== Oryctolagus cuniculus PDIA5, Protein disulfide isomerase family A member 5 [A0A5F9C4L5] ==

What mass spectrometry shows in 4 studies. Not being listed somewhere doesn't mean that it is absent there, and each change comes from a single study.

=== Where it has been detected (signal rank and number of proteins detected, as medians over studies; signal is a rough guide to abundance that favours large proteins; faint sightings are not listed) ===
liver (Oryctolagus cuniculus with Rabbit haemorrhagic disease virus) | rank 380 of 1200 (1 study)
liver | rank 340 of 800 (3 studies, 290 to 390)
heart left ventricle | rank 1700 of 4300 (1 study)